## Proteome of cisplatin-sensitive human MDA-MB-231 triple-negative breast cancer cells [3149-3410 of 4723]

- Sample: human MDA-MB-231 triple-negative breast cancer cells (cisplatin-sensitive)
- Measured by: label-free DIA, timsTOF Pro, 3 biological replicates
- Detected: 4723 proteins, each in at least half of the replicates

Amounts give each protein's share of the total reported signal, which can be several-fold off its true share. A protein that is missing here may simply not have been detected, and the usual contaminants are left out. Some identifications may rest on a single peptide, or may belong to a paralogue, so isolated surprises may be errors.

RNA-binding protein 27 (RBM27) [Q9P2N5]: 27 ppm; Rho GTPase-activating protein 35 (ARHGAP35) [Q9NRY4]: 27 ppm; AP2-associated protein kinase 1 (AAK1) [Q2M2I8]: 27 ppm; EMILIN-1 (EMILIN1) [Q9Y6C2]: 27 ppm; ATP-binding cassette sub-family C member 4 (ABCC4) [O15439]: 27 ppm; Spartin (SPART) [Q8N0X7]: 27 ppm; SEC14 domain and spectrin repeat-containing protein 1 (SESTD1) [Q86VW0]: 27 ppm; Next to BRCA1 gene 1 protein (NBR1) [Q14596]: 27 ppm; Endoplasmic reticulum junction formation protein lunapark (LNPK) [Q9C0E8]: 27 ppm; Syntaxin-3 (STX3) [Q13277]: 27 ppm; Small ribosomal subunit protein mS39 (PTCD3) [Q96EY7]: 27 ppm; DNA-directed RNA polymerase II subunit RPB9 (POLR2I) [P36954]: 27 ppm; DNA-directed RNA polymerase II subunit RPB4 (POLR2D) [O15514]: 27 ppm; 5'-AMP-activated protein kinase subunit beta-1 (PRKAB1) [Q9Y478]: 27 ppm; RAD50-interacting protein 1 (RINT1) [Q6NUQ1]: 27 ppm; Breast cancer anti-estrogen resistance protein 1 (BCAR1) [P56945]: 27 ppm.
1,4-alpha-glucan-branching enzyme (GBE1) [Q04446]: 27 ppm; Band 4.1-like protein 1 (EPB41L1) [Q9H4G0]: 27 ppm; Very-long-chain (3R)-3-hydroxyacyl-CoA dehydratase 3 (HACD3) [Q9P035]: 27 ppm; Trinucleotide repeat-containing gene 6A protein (TNRC6A) [Q8NDV7]: 27 ppm; Neuroguidin (NGDN) [Q8NEJ9]: 27 ppm; Small ribosomal subunit protein uS9m (MRPS9) [P82933]: 26 ppm; Paired mesoderm homeobox protein 1 (PRRX1) [P54821]: 26 ppm; E3 ubiquitin-protein ligase RING1 (RING1) [Q06587]: 26 ppm; Protein kinase C delta type (PRKCD) [Q05655]: 26 ppm; AT-rich interactive domain-containing protein 2 (ARID2) [Q68CP9]: 26 ppm; Cerebellar degeneration-related protein 2-like (CDR2L) [Q86X02]: 26 ppm; Mediator of RNA polymerase II transcription subunit 23 (MED23) [Q9ULK4]: 26 ppm; E3 ubiquitin-protein ligase ARIH2 (ARIH2) [O95376]: 26 ppm; Arf-GAP with Rho-GAP domain, ANK repeat and PH domain-containing protein 1 (ARAP1) [Q96P48]: 26 ppm; DNA repair protein RAD51 homolog 1 (RAD51) [Q06609]: 26 ppm; Lariat debranching enzyme (DBR1) [Q9UK59]: 26 ppm.
Endoplasmic reticulum-Golgi intermediate compartment protein 3 (ERGIC3) [Q9Y282]: 26 ppm; Lipopolysaccharide-responsive and beige-like anchor protein (LRBA) [P50851]: 26 ppm; TIMELESS-interacting protein (TIPIN) [Q9BVW5]: 26 ppm; Ubiquitin-conjugating enzyme E2 R1 (CDC34) [P49427]: 26 ppm; tRNA (cytidine(32)/guanosine(34)-2'-O)-methyltransferase (FTSJ1) [Q9UET6]: 26 ppm; MOB kinase activator 2 (MOB2) [Q70IA6]: 26 ppm; Glutaredoxin-1 (GLRX) [P35754]: 26 ppm; Protein IMPACT (IMPACT) [Q9P2X3]: 26 ppm; Pre-mRNA-splicing factor ISY1 homolog (ISY1) [Q9ULR0]: 26 ppm; Vacuolar protein sorting-associated protein 26C (VPS26C) [O14972]: 26 ppm; Methyl-CpG-binding domain protein 3 (MBD3) [O95983]: 26 ppm; Kinesin-like protein KIF3A (KIF3A) [Q9Y496]: 26 ppm; Proto-oncogene c-Rel (REL) [Q04864]: 26 ppm; Decorin (DCN) [P07585]: 26 ppm; DNA polymerase epsilon catalytic subunit A (POLE) [Q07864]: 26 ppm; Importin-13 (IPO13) [O94829]: 26 ppm.
Double-stranded RNA-binding protein Staufen homolog 1 (STAU1) [O95793]: 26 ppm; Deubiquitinating protein VCPIP1 (VCPIP1) [Q96JH7]: 26 ppm; SUZ RNA-binding domain-containing (SZRD1) [Q7Z422]: 26 ppm; Sorting nexin-7 (SNX7) [Q9UNH6]: 26 ppm; Leucine-rich repeats and immunoglobulin-like domains protein 1 (LRIG1) [Q96JA1]: 26 ppm; DNA replication complex GINS protein PSF3 (GINS3) [Q9BRX5]: 26 ppm; Homeobox protein Hox-C8 (HOXC8) [P31273]: 26 ppm; Syntaxin-4 (STX4) [Q12846]: 26 ppm; Tumor necrosis factor receptor type 1-associated DEATH domain protein (TRADD) [Q15628]: 26 ppm; AT-rich interactive domain-containing protein 1B (ARID1B) [Q8NFD5]: 26 ppm; Golgin subfamily A member 1 (GOLGA1) [Q92805]: 26 ppm; Importin subunit alpha-5 (KPNA1) [P52294]: 26 ppm; RANBP2-like and GRIP domain-containing protein 5/6 (RGPD5) [Q99666]: 26 ppm; ER degradation-enhancing alpha-mannosidase-like protein 3 (EDEM3) [Q9BZQ6]: 26 ppm; Ribosomal RNA processing protein 36 homolog (RRP36) [Q96EU6]: 26 ppm; Probable E3 ubiquitin-protein ligase HERC4 (HERC4) [Q5GLZ8]: 26 ppm.
NAD kinase (NADK) [O95544]: 26 ppm; Vacuolar protein sorting-associated protein 52 homolog (VPS52) [Q8N1B4]: 26 ppm; E3 ubiquitin-protein transferase MAEA (MAEA) [Q7L5Y9]: 26 ppm; Aspartyl aminopeptidase (DNPEP) [Q9ULA0]: 26 ppm; Zinc finger E-box-binding homeobox 2 (ZEB2) [O60315]: 26 ppm; Dihydropyrimidine dehydrogenase [NADP(+)] (DPYD) [Q12882]: 26 ppm; Centrin-3 (CETN3) [O15182]: 26 ppm; Amyloid-beta precursor protein (APP) [P05067]: 26 ppm; Mitogen-activated protein kinase kinase kinase 4 (MAP3K4) [Q9Y6R4]: 26 ppm; Fas apoptotic inhibitory molecule 1 (FAIM) [Q9NVQ4]: 26 ppm; Guanine nucleotide exchange factor VAV3 (VAV3) [Q9UKW4]: 26 ppm, found in 2 of 3; TATA-box-binding protein (TBP) [P20226]: 26 ppm; TRIO and F-actin-binding protein (TRIOBP) [Q9H2D6]: 26 ppm; Regulation of nuclear pre-mRNA domain-containing protein 2 (RPRD2) [Q5VT52]: 26 ppm; tRNA (adenine(58)-N(1))-methyltransferase catalytic subunit TRMT61A (TRMT61A) [Q96FX7]: 26 ppm; WD repeat-containing protein 74 (WDR74) [Q6RFH5]: 26 ppm.
Aurora kinase A (AURKA) [O14965]: 25 ppm; TBC1 domain family member 10A (TBC1D10A) [Q9BXI6]: 25 ppm; Histone deacetylase 5 (HDAC5) [Q9UQL6]: 25 ppm; Proteasomal ubiquitin receptor ADRM1 (ADRM1) [Q16186]: 25 ppm; Syntaxin-18 (STX18) [Q9P2W9]: 25 ppm; Tyrosine-protein phosphatase non-receptor type 6 (PTPN6) [P29350]: 25 ppm; Elongin-A (ELOA) [Q14241]: 25 ppm; Golgi to ER traffic protein 4 homolog (GET4) [Q7L5D6]: 25 ppm; LanC-like protein 2 (LANCL2) [Q9NS86]: 25 ppm; Ras-related protein Rab-12 (RAB12) [Q6IQ22]: 25 ppm; Transmembrane protease serine 7 (TMPRSS7) [Q7RTY8]: 25 ppm; UPF0690 protein C1orf52 (C1orf52) [Q8N6N3]: 25 ppm; Large ribosomal subunit protein mL37 (MRPL37) [Q9BZE1]: 25 ppm; NADH dehydrogenase [ubiquinone] 1 alpha subcomplex subunit 6 (NDUFA6) [P56556]: 25 ppm; Cell division cycle protein 23 homolog (CDC23) [Q9UJX2]: 25 ppm; Solute carrier family 25 member 36 (SLC25A36/SLC25A33) [Q96CQ1]: 25 ppm.
UDP-GlcNAc:betaGal beta-1,3-N-acetylglucosaminyltransferase 7 (B3GNT7) [Q8NFL0]: 25 ppm; RISC-loading complex subunit TARBP2 (TARBP2) [Q15633]: 25 ppm; Proteasome assembly chaperone 3 (PSMG3) [Q9BT73]: 25 ppm; Ran-binding protein 9 (RANBP9) [Q96S59]: 25 ppm; NADPH:adrenodoxin oxidoreductase, mitochondrial (FDXR) [P22570]: 25 ppm; Vacuolar protein sorting-associated protein 18 homolog (VPS18) [Q9P253]: 25 ppm; Superkiller complex protein 2 (SKIC2) [Q15477]: 25 ppm; DNA replication complex GINS protein PSF2 (GINS2) [Q9Y248]: 25 ppm; Alpha-aminoadipic semialdehyde dehydrogenase (ALDH7A1) [P49419]: 25 ppm; Nuclear factor NF-kappa-B p105 subunit (NFKB1) [P19838]: 25 ppm; Exocyst complex component 8 (EXOC8) [Q8IYI6]: 25 ppm; Translational activator of cytochrome c oxidase 1 (TACO1) [Q9BSH4]: 25 ppm; Exosome complex component 10 (EXOSC10) [Q01780]: 25 ppm; Active regulator of SIRT1 (RPS19BP1) [Q86WX3]: 25 ppm; Zinc finger CCCH domain-containing protein 14 (ZC3H14) [Q6PJT7]: 25 ppm; Rho-related GTP-binding protein RhoD (RHOD) [O00212]: 25 ppm.
NADH dehydrogenase [ubiquinone] iron-sulfur protein 4, mitochondrial (NDUFS4) [O43181]: 25 ppm; Myotubularin-related protein 5 (SBF1) [O95248]: 25 ppm; Filamin-binding LIM protein 1 (FBLIM1) [Q8WUP2]: 25 ppm; X-ray repair cross-complementing protein 5 (XRCC5) [P13010]: 25 ppm; Collagen alpha-1(VI) chain (COL6A1) [P12109]: 25 ppm; (Lyso)-N-acylphosphatidylethanolamine lipase (ABHD4) [Q8TB40]: 25 ppm; Integrator complex subunit 15 (INTS15) [Q96N11]: 25 ppm; BLOC-1-related complex subunit 5 (BORCS5) [Q969J3]: 25 ppm; Eukaryotic translation initiation factor 4 gamma 3 (EIF4G3) [O43432]: 25 ppm; Phosphomevalonate kinase (PMVK) [Q15126]: 25 ppm; Tetratricopeptide repeat protein 17 (TTC17) [Q96AE7]: 25 ppm; NADH dehydrogenase [ubiquinone] iron-sulfur protein 7, mitochondrial (NDUFS7) [O75251]: 25 ppm; Membrane-associated phosphatidylinositol transfer protein 2 (PITPNM2) [Q9BZ72]: 25 ppm; Integrator complex subunit 12 (INTS12) [Q96CB8]: 25 ppm; Tudor-interacting repair regulator protein (NUDT16L1) [Q9BRJ7]: 25 ppm; Alpha-endosulfine (ENSA) [O43768]: 25 ppm.
ADP-ribosylation factor GTPase-activating protein 1 (ARFGAP1) [Q8N6T3]: 25 ppm; Bargin (BARGIN/SH3BP1) [Q6ZT62]: 25 ppm; Tripartite motif-containing protein 3 (TRIM3) [O75382]: 25 ppm; Threonine--tRNA ligase 2, cytoplasmic (TARS3) [A2RTX5]: 25 ppm; Tuftelin-interacting protein 11 (TFIP11) [Q9UBB9]: 25 ppm; 2-oxoisovalerate dehydrogenase subunit alpha, mitochondrial (BCKDHA) [P12694]: 25 ppm; SR-related and CTD-associated factor 4 (SCAF4) [O95104]: 25 ppm; Mitochondrial import inner membrane translocase subunit Tim21 (TIMM21) [Q9BVV7]: 24 ppm; Ubiquitin-conjugating enzyme E2 J1 (UBE2J1) [Q9Y385]: 24 ppm; Guanylate kinase (GUK1) [Q16774]: 24 ppm; Protein phosphatase inhibitor 2 (PPP1R2/PPP1R2B) [P41236]: 24 ppm; A-kinase anchor protein 1, mitochondrial (AKAP1) [Q92667]: 24 ppm; Activity-dependent neuroprotector homeobox protein (ADNP) [Q9H2P0]: 24 ppm; Methylmalonate-semialdehyde/malonate-semialdehyde dehydrogenase [acylating], mitochondrial (ALDH6A1) [Q02252]: 24 ppm; Large ribosomal subunit protein uL3m (MRPL3) [P09001]: 24 ppm; Testis-expressed protein 30 (TEX30) [Q5JUR7]: 24 ppm.
Kinesin-like protein KIF22 (KIF22) [Q14807]: 24 ppm; Heme A synthase COX15 (COX15) [Q7KZN9]: 24 ppm; Lipoamide acyltransferase component of branched-chain alpha-keto acid dehydrogenase complex, mitochondrial (DBT) [P11182]: 24 ppm; Protein Wiz (WIZ) [O95785]: 24 ppm; Nucleobindin-2 (NUCB2) [P80303]: 24 ppm; Geminin (GMNN) [O75496]: 24 ppm; DNA polymerase beta (POLB) [P06746]: 24 ppm; Phosphofurin acidic cluster sorting protein 1 (PACS1) [Q6VY07]: 24 ppm; Unconventional myosin-IXb (MYO9B) [Q13459]: 24 ppm; DNA primase large subunit (PRIM2) [P49643]: 24 ppm; Leucine-rich repeat-containing protein 41 (LRRC41) [Q15345]: 24 ppm; Tetratricopeptide repeat protein 39B (TTC39B) [Q5VTQ0]: 24 ppm; Amyloid beta precursor protein binding family B member 2 (APBB2) [Q92870]: 24 ppm; Peroxisomal biogenesis factor 19 (PEX19) [P40855]: 24 ppm; Plasminogen activator inhibitor 1 (SERPINE1) [P05121]: 24 ppm; Pyridoxal kinase (PDXK) [O00764]: 24 ppm.
WD repeat-containing protein 70 (WDR70) [Q9NW82]: 24 ppm; Heparan-alpha-glucosaminide N-acetyltransferase (HGSNAT) [Q68CP4]: 24 ppm; Ribonuclease P protein subunit p29 (POP4) [O95707]: 24 ppm; Transforming growth factor beta-1-induced transcript 1 protein (TGFB1I1) [O43294]: 24 ppm; Protein phosphatase 1 regulatory subunit 21 (PPP1R21) [Q6ZMI0]: 24 ppm; Probable RNA-binding protein EIF1AD (EIF1AD) [Q8N9N8]: 24 ppm; 3-hydroxyisobutyryl-CoA hydrolase, mitochondrial (HIBCH) [Q6NVY1]: 24 ppm; ATP-dependent RNA helicase DHX33 (DHX33) [Q9H6R0]: 24 ppm; Iron-sulfur cluster assembly 1 homolog, mitochondrial (ISCA1) [Q9BUE6]: 24 ppm; Mitochondrial import receptor subunit TOM22 homolog (TOMM22) [Q9NS69]: 24 ppm; Ras-related protein Rab-3C (RAB3C) [Q96E17]: 24 ppm; Transmembrane protein 230 (TMEM230) [Q96A57]: 24 ppm; General transcription factor 3C polypeptide 1 (GTF3C1) [Q12789]: 24 ppm; Nucleolar protein 6 (NOL6) [Q9H6R4]: 24 ppm; RING-type E3 ubiquitin-protein ligase PPIL2 (PPIL2) [Q13356]: 24 ppm; Cysteine desulfurase (NFS1) [Q9Y697]: 24 ppm.
Cytoplasmic polyadenylation element-binding protein 4 (CPEB4) [Q17RY0]: 24 ppm; Phosphatidylinositol 4-kinase beta (PI4KB) [Q9UBF8]: 24 ppm; Mediator of RNA polymerase II transcription subunit 1 (MED1) [Q15648]: 24 ppm; Xyloside xylosyltransferase 1 (XXYLT1) [Q8NBI6]: 24 ppm; RelA-associated inhibitor (PPP1R13L) [Q8WUF5]: 24 ppm; 2-aminoethanethiol dioxygenase (ADO) [Q96SZ5]: 24 ppm; Small integral membrane protein 20 (SMIM20) [Q8N5G0]: 24 ppm; Splicing factor 3A subunit 2 (SF3A2) [Q15428]: 24 ppm; Selenide, water dikinase 2 (SEPHS2) [Q99611]: 24 ppm; DDB1- and CUL4-associated factor 5 (DCAF5) [Q96JK2]: 24 ppm; Threonylcarbamoyl-AMP synthase (YRDC) [Q86U90]: 24 ppm; Biorientation of chromosomes in cell division protein 1-like 1 (BOD1L1) [Q8NFC6]: 24 ppm; TATA element modulatory factor (TMF1) [P82094]: 24 ppm; Regulatory-associated protein of mTOR (RPTOR) [Q8N122]: 23 ppm; Protein NATD1 (NATD1) [Q8N6N6]: 23 ppm; Rho guanine nucleotide exchange factor 40 (ARHGEF40) [Q8TER5]: 23 ppm.
ATP-dependent RNA helicase SUPV3L1, mitochondrial (SUPV3L1) [Q8IYB8]: 23 ppm; DCN1-like protein 1 (DCUN1D1) [Q96GG9]: 23 ppm; Zinc finger protein 384 (ZNF384) [Q8TF68]: 23 ppm; tRNA N6-adenosine threonylcarbamoyltransferase (OSGEP) [Q9NPF4]: 23 ppm; Neuronal pentraxin receptor (NPTXR) [O95502]: 23 ppm; Deubiquitinase OTUD6B (OTUD6B) [Q8N6M0]: 23 ppm; Non-histone chromosomal protein HMG-17 (HMGN2) [P05204]: 23 ppm; DNA polymerase delta subunit 2 (POLD2) [P49005]: 23 ppm; ATP-binding cassette sub-family C member 5 (ABCC5) [O15440]: 23 ppm; Wings apart-like protein homolog (WAPL) [Q7Z5K2]: 23 ppm; Ribosyldihydronicotinamide dehydrogenase [quinone] (NQO2) [P16083]: 23 ppm; Peroxisomal membrane protein 11B (PEX11B) [O96011]: 23 ppm; Inositol hexakisphosphate and diphosphoinositol-pentakisphosphate kinase 1 (PPIP5K1) [Q6PFW1]: 23 ppm; Methionine--tRNA ligase, mitochondrial (MARS2) [Q96GW9]: 23 ppm; Hydroxyacylglutathione hydrolase, mitochondrial (HAGH) [Q16775]: 23 ppm; Regulator of microtubule dynamics protein 3 (RMDN3) [Q96TC7]: 23 ppm.
RAB11-binding protein RELCH (RELCH) [Q9P260]: 23 ppm; Protocadherin Fat 1 (FAT1) [Q14517]: 23 ppm; Serine-protein kinase ATM (ATM) [Q13315]: 23 ppm; PHD finger protein 6 (PHF6) [Q8IWS0]: 23 ppm; Lysine-specific demethylase 2A (KDM2A) [Q9Y2K7]: 23 ppm; Pleckstrin homology domain-containing family F member 1 (PLEKHF1) [Q96S99]: 23 ppm; Partitioning defective 3 homolog (PARD3) [Q8TEW0]: 23 ppm; Leukocyte receptor cluster member 8 (LENG8) [Q96PV6]: 23 ppm; Leucine carboxyl methyltransferase 1 (LCMT1) [Q9UIC8]: 23 ppm; NADPH-dependent 3-demethoxyubiquinone 3-hydroxylase, mitochondrial (COQ7) [Q99807]: 23 ppm; U1 small nuclear ribonucleoprotein A (SNRPA) [P09012]: 23 ppm; SNARE-associated protein Snapin (SNAPIN) [O95295]: 23 ppm; Homeobox protein Hox-B7 (HOXB7) [P09629]: 23 ppm; Lanosterol synthase (LSS) [P48449]: 23 ppm; S1 RNA-binding domain-containing protein 1 (SRBD1) [Q8N5C6]: 23 ppm; Anaphase-promoting complex subunit 7 (ANAPC7) [Q9UJX3]: 23 ppm.
Alpha-tocopherol transfer protein-like (TTPAL) [Q9BTX7]: 23 ppm; Ankycorbin (RAI14) [Q9P0K7]: 23 ppm; DENN domain-containing protein 4C (DENND4C) [Q5VZ89]: 23 ppm; WD repeat-containing protein 47 (WDR47) [O94967]: 23 ppm; Xylulose kinase (XYLB) [O75191]: 23 ppm; Transmembrane protein 59 (TMEM59) [Q9BXS4]: 23 ppm; Fibronectin type III domain-containing protein 3B (FNDC3B) [Q53EP0]: 23 ppm; NF-kappa-B-repressing factor (NKRF) [O15226]: 23 ppm; Ubiquitin carboxyl-terminal hydrolase 16 (USP16) [Q9Y5T5]: 23 ppm; Thyroid receptor-interacting protein 11 (TRIP11) [Q15643]: 23 ppm; Cilia- and flagella-associated protein 36 (CFAP36) [Q96G28]: 23 ppm; Phosphatidylinositol 4-phosphate 3-kinase C2 domain-containing subunit alpha (PIK3C2A) [O00443]: 23 ppm; MAP kinase-activated protein kinase 2 (MAPKAPK2) [P49137]: 23 ppm; TBC1 domain family member 4 (TBC1D4) [O60343]: 23 ppm; ATP-binding cassette sub-family D member 3 (ABCD3) [P28288]: 23 ppm; Caspase recruitment domain-containing protein 19 (CARD19) [Q96LW7]: 23 ppm.
SAP30-binding protein (SAP30BP) [Q9UHR5]: 23 ppm; Conserved oligomeric Golgi complex subunit 7 (COG7) [P83436]: 23 ppm; Endothelin-converting enzyme 1 (ECE1) [P42892]: 23 ppm; Zinc finger CCHC domain-containing protein 8 (ZCCHC8) [Q6NZY4]: 23 ppm; Transcription factor E3 (TFE3) [P19532]: 23 ppm; N(6)-adenosine-methyltransferase catalytic subunit METTL3 (METTL3) [Q86U44]: 23 ppm; Scaffold attachment factor B2 (SAFB2) [Q14151]: 23 ppm; Serine/threonine-protein kinase Nek6 (NEK6) [Q9HC98]: 23 ppm; Serine/arginine-rich splicing factor 4 (SRSF4) [Q08170]: 23 ppm; THO complex subunit 5 (THOC5) [Q13769]: 23 ppm; Palmitoyltransferase ZDHHC5 (ZDHHC5) [Q9C0B5]: 23 ppm; Armadillo repeat-containing X-linked protein 3 (ARMCX3) [Q9UH62]: 23 ppm; Golgin subfamily B member 1 (GOLGB1) [Q14789]: 23 ppm; Rho guanine nucleotide exchange factor 12 (ARHGEF12) [Q9NZN5]: 23 ppm; FERM domain-containing protein 8 (FRMD8) [Q9BZ67]: 23 ppm; Dermatopontin (DPT) [Q07507]: 23 ppm.
Clusterin (CLU) [P10909]: 23 ppm, found in 2 of 3; Cyclin-dependent kinases regulatory subunit 2 (CKS2) [P33552]: 23 ppm; Protein Smaug homolog 1 (SAMD4A) [Q9UPU9]: 23 ppm; tRNA (32-2'-O)-methyltransferase regulator THADA (THADA) [Q6YHU6]: 23 ppm; Beta-glucuronidase (GUSB) [P08236]: 23 ppm; Nucleolar complex protein 3 homolog (NOC3L) [Q8WTT2]: 23 ppm.